Cpox Oxygen-dependent coproporphyrinogen-III oxidase, mitochondrial, Rattus norvegicus

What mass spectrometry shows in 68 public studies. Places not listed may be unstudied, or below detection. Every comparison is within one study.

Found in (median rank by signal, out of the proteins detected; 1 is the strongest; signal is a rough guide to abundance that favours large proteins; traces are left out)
  intestinal fluid | #170 of 480 (1 study)
  spleen | #420 of 2600 (1 study)
  primitive heart tube | #910 of 7100 (1 study)
  liver | #820 of 3300 (13 studies, middle half 700 to 950)
  atrial cardiomyocytes | #940 of 4400 (1 study)
  blood | #590 of 1400 (1 study)
  INS-1 cells | #1200 of 5000 (1 study)
  cerebrospinal fluid | #580 of 990 (1 study)
  primary hepatocytes | #920 of 2200 (1 study)
  R28 cells | #1400 of 4200 (1 study)
  heart primordium | #1800 of 7200 (1 study)
  thymus | #1300 of 3800 (1 study)
  NR8383 macrophages | #790 of 1300 (1 study)
  INS-1 832/13 cells | #1200 of 3200 (1 study)
  RCS cells | #1300 of 3400 (1 study)
  skeletal muscle | #980 of 1700 (1 study)
  submandibular gland | #1600 of 4700 (1 study)
  PC12 cells | #1500 of 3600 (1 study)
  left atrium | #1900 of 5600 (1 study)
  spermatids | #1700 of 4200 (1 study)
  astrocytes | #1600 of 3700 (1 study)
  bone marrow mesenchymal stromal cells | #2300 of 7300 (1 study)
  right atrium | #2000 of 5700 (1 study)
  cultured neuronal cells | #2100 of 6300 (1 study)
  biotube graft | #1100 of 1600 (1 study)
  left ventricle | #2000 of 5400 (1 study)
  oligodendrocyte precursor cells | #1600 of 3400 (1 study)
  INS-1E cells | #2700 of 10000 (1 study)
  NR8383 cells | #1600 of 3700 (2 studies, 910 to 2400)
  Sertoli cells | #1800 of 4400 (1 study)
  glomerulus | #2200 of 6200 (1 study)
  trigeminal ganglion | #1900 of 4800 (1 study)
  right ventricle | #2100 of 5300 (1 study)
  cardiomyocytes | #1800 of 4000 (3 studies, 1700 to 2200)
  spermatocytes | #1900 of 4300 (1 study)
  cardiomyocyte-neuron co-culture | #1500 of 2500 (1 study)
  spinal cord | #2200 of 5500 (4 studies, 1600 to 4000)
  testis | #1700 of 3000 (4 studies, 1300 to 3000)
  ovary | #1500 of 2400 (1 study)
  heart left ventricle | #1800 of 3400 (3 studies, 1700 to 2100)
  kidney | #2200 of 5100 (4 studies, 1600 to 2900)
  heart | #2100 of 4400 (7 studies, 1100 to 2900)
  lung | #2400 of 5100 (3 studies, 1000 to 3100)
  kidney tubules | #2700 of 5900 (1 study)
  hippocampus | #3500 of 8000 (3 studies, 2900 to 4000)
  frontal cortex | #3000 of 4800 (1 study)
  brain | #3200 of 5500 (2 studies, 1700 to 4800)
  medial prefrontal cortex | #3000 of 4500 (1 study)
  neurointermediate lobe of pituitary | #3800 of 7400 (2 studies, 3300 to 4400)

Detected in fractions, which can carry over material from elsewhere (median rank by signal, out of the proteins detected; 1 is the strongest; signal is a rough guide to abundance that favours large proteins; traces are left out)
  liver, microsomes | #1300 of 5400 (1 study)
  INS-1E cells, membranes | #2300 of 9300 (1 study)

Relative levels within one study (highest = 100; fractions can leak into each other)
  liver 100, spleen 80, lung 25, skeletal muscle 22, down to kidney 11
  fractions of INS-1E cells: membranes 100, whole 78, nucleus 23, cytoplasm 4

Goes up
  rat primary oligodendrocyte precursor cells differentiated into oligodendrocytes in culture for 72 h after siRNA electroporation | Fbxw7 siRNA knockdown vs non-targeting control siRNA | 1.3x (n=5)

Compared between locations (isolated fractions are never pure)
  Rattus norvegicus | brain vs liver | 2.8x lower (n=3)
  Rattus norvegicus | cardiac fibroblasts vs cardiomyocytes | quantified only in cardiomyocytes (n=3)
  femoral bone tissue of rats | defect callus with scaffold vs contralateral bone, non-diabetic rats, 21 days | 1.5x lower (n=4)
  femoral bone tissue of rats | defect callus with scaffold vs contralateral bone, diabetic rats, 21 days | 1.9x lower (n=4)
  Rattus norvegicus INS-1E cells | cytoplasm vs total lysate | 32x lower (n=3)
  Rattus norvegicus INS-1E cells | nucleus vs total lysate | 3.6x lower (n=3)
  Rattus norvegicus | kidney vs lung | 2x lower (n=8, technical repeats)
  Rattus norvegicus | kidney vs liver | 3.6x lower (n=3)
  Rattus norvegicus | liver vs brain | 7.5x higher (n=8, technical repeats)
  Rattus norvegicus | skeletal muscle vs liver, both fresh frozen | 1.7x higher (n=4)
  Rattus norvegicus | testis vs liver, both fresh frozen | 2.2x lower (n=4)
  Rattus norvegicus | testis vs liver | 2.8x lower (n=3)